# Phospholipid and fatty acid species in the OSA8 canine cancer cell line (1 to 168 of 336)

OSA8 is a canine cancer cell line from an established tumour cell line panel. It was grown in serum-containing RPMI, and its lipids were profiled by untargeted negative-ion LC-MS. The aim was to describe lipid composition across canine lines as a basis for finding markers of ferroptosis sensitivity, since ferroptosis depends on peroxidation of polyunsaturated phospholipids.

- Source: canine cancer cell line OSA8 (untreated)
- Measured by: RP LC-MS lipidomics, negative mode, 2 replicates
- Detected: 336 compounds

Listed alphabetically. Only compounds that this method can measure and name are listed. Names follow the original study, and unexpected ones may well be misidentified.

- Arachidonic acid
- CL 16:0_16:0_16:1_18:1 (tentative)
- CL 16:0_16:1_16:1_18:1 (tentative)
- CL 16:0_16:1_16:1_22:6 (tentative)
- CL 16:0_16:1_18:1_18:1
- CL 16:0_16:1_18:1_20:4 (tentative)
- CL 16:0_18:1_18:1_18:1
- CL 16:1_16:1_16:1_18:1 (tentative)
- CL 16:1_16:1_18:1_18:1
- CL 16:1_16:1_18:1_18:2
- CL 16:1_16:1_18:1_18:4 (tentative)
- CL 16:1_16:1_18:1_20:4 (tentative)
- CL 16:1_16:1_18:1_22:4 (tentative)
- CL 16:1_18:1_18:1_18:1
- CL 16:1_18:1_18:1_18:2
- CL 16:1_18:1_18:2_18:2
- CL 16:1_18:1_18:2_20:4
- CL 18:1_18:1_18:1_18:1
- CL 18:1_18:1_18:1_18:2
- CL 18:1_18:1_18:2_18:2
- CL 18:1_18:1_18:2_20:4 (tentative)
- CL 18:1_18:2_18:2_18:2
- CL 18:1_18:2_18:2_20:4
- DHA
- Eicosatrienoic acid
- Eicosenoic acid
- EPA
- FA 16:1
- FA 18:1
- FA 18:2
- FA 20:2
- FA 22:4
- LPC 16:0
- LPC 16:1
- LPC 18:0
- LPC 18:1
- LPE 16:0
- LPE 16:1
- LPE 18:0
- LPE 18:1
- LPE 20:2
- LPE 20:4
- LPE 22:4
- LPE 22:5
- LPE 24:1
- LPE O-18:1
- LPE P-16:0
- LPE P-20:0
- LPG 16:0
- LPG 18:1
- LPG 22:6
- LPI 18:0
- LPI 18:1
- LPI 20:3
- LPI 20:4
- LPS 18:1
- Palmitic acid
- PC 14:0_14:0
- PC 14:0_14:1
- PC 14:0_15:0
- PC 14:0_16:0
- PC 14:0_16:1
- PC 14:1_16:1
- PC 14:1_20:4
- PC 15:0_16:0
- PC 15:0_16:1
- PC 15:1_16:1
- PC 15:1_18:2
- PC 16:0_16:0
- PC 16:0_16:1
- PC 16:0_17:1
- PC 16:0_18:0
- PC 16:0_18:1
- PC 16:0_18:3
- PC 16:0_20:0
- PC 16:0_20:3
- PC 16:0_20:4
- PC 16:0_20:5
- PC 16:0_22:1
- PC 16:0_22:6
- PC 16:0_24:1
- PC 16:1_16:1
- PC 16:1_17:1
- PC 16:1_18:1
- PC 16:1_18:2
- PC 16:1_18:3
- PC 16:1_20:4
- PC 16:1_20:5
- PC 16:1_22:6
- PC 17:0_18:0
- PC 17:1_18:1
- PC 17:1_20:2
- PC 17:1_20:4
- PC 18:0_18:1
- PC 18:0_18:3
- PC 18:0_18:4
- PC 18:0_20:4
- PC 18:0_20:5
- PC 18:0_22:3
- PC 18:0_22:4
- PC 18:0_22:5
- PC 18:0_22:6
- PC 18:1_18:1
- PC 18:1_18:2
- PC 18:1_19:0
- PC 18:1_19:1
- PC 18:1_20:1
- PC 18:1_20:2
- PC 18:1_20:4
- PC 18:1_20:5
- PC 18:1_22:1
- PC 18:1_22:2
- PC 18:1_22:4
- PC 18:1_22:5
- PC 18:1_22:6
- PC 18:1_24:0
- PC 18:1_24:1
- PC 18:1_24:2
- PC 19:0_20:2
- PC 20:1_20:3
- PC 20:3_20:4
- PC 20:4_20:4
- PC 20:4_22:5
- PC 20:4_22:6
- PC O-16:0/14:0
- PC O-16:0/16:0
- PC O-16:0/16:1
- PC O-16:0/20:4
- PC O-16:0/22:1
- PC O-16:1/18:1
- PC O-18:0/16:0
- PC O-18:0/18:1
- PC O-18:0/20:4
- PC O-18:0/22:1
- PC O-18:0/22:4
- PC O-18:1/16:0
- PC O-18:1/16:1
- PC O-18:1/20:4
- PC O-20:0/16:0
- PC O-22:0/16:0
- PC P-16:0/16:0
- PC P-16:0/20:4
- PC P-16:1/18:1
- PC P-16:1/20:4
- PC P-16:1/22:4
- PC P-18:1/20:4
- PE 12:0_14:0
- PE 14:0_16:0
- PE 14:0_16:1
- PE 14:0_20:4
- PE 16:0/16:0
- PE 16:0_16:1
- PE 16:0_17:1
- PE 16:0_18:0
- PE 16:0_18:1
- PE 16:0_18:3
- PE 16:0_20:3
- PE 16:0_20:4
- PE 16:0_20:5
- PE 16:0_22:6
- PE 16:1_16:1
- PE 16:1_17:1
- PE 16:1_18:1
- PE 16:1_18:2
- PE 16:1_20:3
- PE 16:1_20:4
- PE 16:1_20:5
- PE 16:1_22:5

Species detected include cardiolipins, lysophospholipids of several classes, free fatty acids including arachidonic acid, EPA and DHA, and many plasmalogen PE species carrying 20:4, 22:4 or 22:6. Numerous cardiolipin assignments are marked tentative.